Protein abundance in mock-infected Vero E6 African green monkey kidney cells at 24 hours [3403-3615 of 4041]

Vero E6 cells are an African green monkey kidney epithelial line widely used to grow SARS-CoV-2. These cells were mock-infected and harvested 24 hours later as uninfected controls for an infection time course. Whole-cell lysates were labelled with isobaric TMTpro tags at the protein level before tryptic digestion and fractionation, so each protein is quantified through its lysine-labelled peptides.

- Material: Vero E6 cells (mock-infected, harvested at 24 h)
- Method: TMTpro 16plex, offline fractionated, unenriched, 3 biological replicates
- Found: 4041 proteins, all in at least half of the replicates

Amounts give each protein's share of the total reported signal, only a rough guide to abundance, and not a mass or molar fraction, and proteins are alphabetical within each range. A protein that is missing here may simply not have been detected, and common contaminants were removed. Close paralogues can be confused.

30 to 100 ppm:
A0A0D9RKB3 (Kinesin family member 1C); A0A0D9RS20 (Peptidylprolyl isomerase); A0A0D9RT05 (Tudor domain-containing protein); A0A0D9RVJ2 (ACB domain-containing protein); A0A0D9RVU0 (Phosphatidylinositol-4,5-bisphosphate 4-phosphatase); A0A0D9S1B2 (RING-type E3 ubiquitin transferase BRCA1); A0A0D9S1W9 (SH3 domain-containing protein); A0A0D9S1X2 (Uncharacterized protein); A0A0D9SB60 (Rab5 GDP/GTP exchange factor); A0A0D9SDU5 (Large ribosomal subunit protein uL14m).
A0A0D9SDU6 (Abhydrolase_2 domain-containing protein); A0A0D9SDZ2 (Ubiquitin-fold modifier-conjugating enzyme 1); A0A0D9SE18 (Large ribosomal subunit protein uL3); ABAT (4-aminobutyrate aminotransferase); ABI1 (Abl interactor 1); ACADVL (Acyl-CoA dehydrogenase very long chain); ACAT1 (Acetyl-CoA acetyltransferase 1); ADAM9 (ADAM metallopeptidase domain 9); ADRM1 (Adhesion regulating molecule 1); AFF4 (AF4/FMR2 family member 4).
ALG9 (Mannosyltransferase); ALYREF (Aly/REF export factor); ANKS1A (Ankyrin repeat and sterile alpha motif domain containing 1A); ANTXR2 (Anthrax toxin receptor); ARFGEF1 (ADP ribosylation factor guanine nucleotide exchange factor 1); ARID5B (AT-rich interaction domain 5B); ARL8B (ADP ribosylation factor like GTPase 8B); ASAP1 (ArfGAP with SH3 domain, ankyrin repeat and PH domain 1); ASCC1 (Activating signal cointegrator 1 complex subunit 1); ATP5MD (ATP synthase membrane subunit DAPIT).
ATP6V1G1 (V-type proton ATPase subunit G); BAIAP2 (BAI1 associated protein 2); BARD1 (BRCA1 associated RING domain 1); BNIP2 (BCL2 interacting protein 2); BUD13 (BUD13 homolog); C1orf131 (Chromosome 1 open reading frame 131); C2orf49 (Chromosome 2 open reading frame 49); CALU (Calumenin); CBR4 (Carbonyl reductase 4); CCDC88C (Coiled-coil domain containing 88C).
CCS (Copper chaperone for superoxide dismutase); CDK17 (Cyclin dependent kinase 17); CDK19 (Cyclin dependent kinase 19); CDK5RAP3 (CDK5 regulatory subunit associated protein 3); CNN3 (Calponin 3); CNOT2 (CCR4-NOT transcription complex subunit 2); CNOT6L (CCR4-NOT transcription complex subunit 6 like); COPRS (Coordinator of PRMT5 and differentiation stimulator); COX5B (Cytochrome c oxidase subunit 5B); CPT1A (Carnitine palmitoyltransferase 1A).
CSTF2 (Cleavage stimulation factor subunit 2); CYFIP2 (Cytoplasmic FMR1-interacting protein); CYP2U1 (Cytochrome P450 family 2 subfamily U member 1); DAG1 (Dystroglycan 1); DCTN5 (Dynactin subunit 5); DDHD1 (DDHD domain containing 1); DDRGK1 (DDRGK domain containing 1); DFFA (DNA fragmentation factor subunit alpha); DNAJA3 (DnaJ heat shock protein family (Hsp40) member A3); DOCK2 (Dedicator of cytokinesis 2).
DPM1 (Dolichol-phosphate mannosyltransferase subunit 1); DXO (Decapping exoribonuclease); ECD (Ecdysoneless cell cycle regulator); ECSIT (ECSIT signalling integrator); EPDR1 (Ependymin related 1); ETFA (Electron transfer flavoprotein subunit alpha); FAIM (Fas apoptotic inhibitory molecule); FBRS (Fibrosin); FKBP7 (Peptidylprolyl isomerase); FNDC3A (Fibronectin type III domain containing 3A).
FRYL (FRY like transcription coactivator); FTSJ1 (Putative tRNA (cytidine(32)/guanosine(34)-2-O)-methyltransferase); GEMIN4 (Gem nuclear organelle associated protein 4); GET4 (Guided entry of tail-anchored proteins factor 4); GLA (Alpha-galactosidase); GNS (N-acetylglucosamine-6-sulfatase); GORASP2 (Golgi reassembly stacking protein 2); GRAMD1B (GRAM domain containing 1B); GTPBP8 (GTP binding protein 8 (putative)); HDDC3 (HD domain containing 3).
HELZ (Helicase with zinc finger); HIRIP3 (HIRA interacting protein 3); HPCAL1 (Hippocalcin like 1); HPF1 (Histone PARylation factor 1); HSPBP1 (HSPA (Hsp70) binding protein 1); IFI35 (Interferon induced protein 35); IGF1R (Tyrosine-protein kinase receptor); IGFBP3 (Insulin like growth factor binding protein 3); IGSF8 (Immunoglobulin superfamily member 8); IMPAD1 (Inositol monophosphatase domain containing 1).
INTS4 (Integrator complex subunit 4); IPO8 (Importin 8); IREB2 (Iron responsive element binding protein 2); KAT7 (Histone acetyltransferase); KDM3B (Lysine demethylase 3B); LPAR1 (Lysophosphatidic acid receptor 1); LTN1 (Listerin E3 ubiquitin protein ligase 1); MAVS (Mitochondrial antiviral signaling protein); MED22 (Mediator complex subunit 22); METTL7A (Methyltransferase like 7A).
METTL7B (Methyltransferase like 7B); METTL9 (Methyltransferase like 9); MFN2 (Mitofusin 2); MICAL2 (Microtubule associated monooxygenase, calponin and LIM domain containing 2); MID1 (Midline 1); MIF4GD (MIF4G domain containing); MMAB (Corrinoid adenosyltransferase); MON1B (MON1 homolog B, secretory trafficking associated); MRM1 (Mitochondrial rRNA methyltransferase 1); MRPS12 (Mitochondrial ribosomal protein S12).
MTO1 (Mitochondrial tRNA translation optimization 1); NDOR1 (NADPH-dependent diflavin oxidoreductase 1); NDUFA7 (NADH dehydrogenase [ubiquinone] 1 alpha subcomplex subunit 7); NDUFAF1 (NADH:ubiquinone oxidoreductase complex assembly factor 1); NDUFB7 (NADH:ubiquinone oxidoreductase subunit B7); NFKB1 (Nuclear factor kappa B subunit 1); NFKB2 (Nuclear factor kappa B subunit 2); NFX1 (Nuclear transcription factor, X-box binding 1); NKAPD1 (NKAP domain containing 1); NR2F6 (Nuclear receptor subfamily 2 group F member 6).
NUF2 (NUF2 component of NDC80 kinetochore complex); NUP62 (Nucleoporin 62); OFD1 (OFD1 centriole and centriolar satellite protein); OSGEP (Probable tRNA N6-adenosine threonylcarbamoyltransferase); OTUD5 (OTU deubiquitinase 5); OTUD7B (OTU deubiquitinase 7B); OXA1L (OXA1L mitochondrial inner membrane protein); PAPOLG (Poly(A) polymerase gamma); PATL1 (PAT1 homolog 1, processing body mRNA decay factor); PCNT (Pericentrin).
PDCD10 (Programmed cell death 10); PDHB (Pyruvate dehydrogenase E1 component subunit beta); PGM1 (Phosphoglucomutase 1); PHKG2 (Phosphorylase kinase catalytic subunit gamma 2); PIAS4 (Protein inhibitor of activated STAT 4); PIK3CD (Phosphatidylinositol 4,5-bisphosphate 3-kinase catalytic subunit); PINX1 (PIN2 (TERF1) interacting telomerase inhibitor 1); PKP3 (Plakophilin 3); PLRG1 (Pleiotropic regulator 1); POLE (DNA polymerase epsilon catalytic subunit).
POLR3B (DNA-directed RNA polymerase subunit beta); PPP1R13B (Protein phosphatase 1 regulatory subunit 13B); PPP3CA (Serine/threonine-protein phosphatase); PRKAA2 (Non-specific serine/threonine protein kinase); PRR12 (Proline rich 12); PSMF1 (Proteasome inhibitor subunit 1); PTPMT1 (Protein tyrosine phosphatase mitochondrial 1); RAB2A (RAB2A, member RAS oncogene family); RAB43 (RAB43, member RAS oncogene family); RACK1 (Receptor for activated C kinase 1).
RAD18 (RAD18 E3 ubiquitin protein ligase); RAD21 (RAD21 cohesin complex component); RANBP3 (RAN binding protein 3); RBMS1 (RNA binding motif single stranded interacting protein 1); RCOR2 (REST corepressor 2); REEP2 (Receptor expression-enhancing protein); REXO1 (RNA exonuclease 1 homolog); RFC4 (Replication factor C subunit 4); RPAP1 (RNA polymerase II associated protein 1); RPS19BP1 (Ribosomal protein S19 binding protein 1).
RSBN1 (Round spermatid basic protein 1); SBNO1 (Strawberry notch homolog 1); SCP2 (Sterol carrier protein 2); SEC11C (Signal peptidase complex catalytic subunit SEC11); SELENOO (Selenoprotein O); SERPINE2 (Serpin family E member 2); SLC9A6 (Sodium/hydrogen exchanger); SMARCAD1 (Uncharacterized protein); SNRPD3 (Small nuclear ribonucleoprotein Sm D3); SNX29 (Sorting nexin 29).
SON (SON DNA binding protein); SPART (Spartin); SPNS2 (Sphingolipid transporter 2); SPTLC2 (Serine palmitoyltransferase long chain base subunit 2); SRP72 (Signal recognition particle subunit SRP72); STAM (Signal transducing adaptor molecule); STK16 (Serine/threonine kinase 16); STRBP (Spermatid perinuclear RNA binding protein); SUDS3 (SDS3 homolog, SIN3A corepressor complex component); TAOK2 (TAO kinase 2).
TARBP2 (RISC-loading complex subunit TARBP2); TBC1D10A (TBC1 domain family member 10A); TBC1D4 (TBC1 domain family member 4); TBCE (CAP-Gly domain-containing protein); TCAF1 (TRPM8 channel associated factor 1); TENT4B (Terminal nucleotidyltransferase 4B); TGIF1 (TGFB induced factor homeobox 1); THOC1 (THO complex 1); TMED1 (Transmembrane p24 trafficking protein 1); TMEM199 (Transmembrane protein 199).
TMEM9 (Transmembrane protein 9); TMTC3 (Transmembrane O-mannosyltransferase targeting cadherins 3); TPRKB (TP53RK binding protein); TRIM21 (Tripartite motif containing 21); TRIM25 (Tripartite motif containing 25); TRIM4 (Tripartite motif containing 4); TRMT1 (tRNA (guanine(26)-N(2))-dimethyltransferase); TTC27 (Tetratricopeptide repeat domain 27); TUT1 (PAP-associated domain-containing protein); UNC5D (Unc-5 netrin receptor D).
UNKL (Unk like zinc finger); UQCC2 (Ubiquinol-cytochrome c reductase complex assembly factor 2); USP8 (Ubiquitin carboxyl-terminal hydrolase); VDAC3 (Voltage dependent anion channel 3); VPS52 (VPS52 subunit of GARP complex); WDR26 (WD repeat domain 26); XRCC4 (X-ray repair cross complementing 4); YTHDF2 (YTH N6-methyladenosine RNA binding protein 2); ZC3H7B (Zinc finger CCCH-type containing 7B); ZFYVE26 (Zinc finger FYVE-type containing 26).
ZMYM4 (Zinc finger MYM-type containing 4); ZNF609 (Zinc finger protein 609); ZNF787 (Zinc finger protein 787).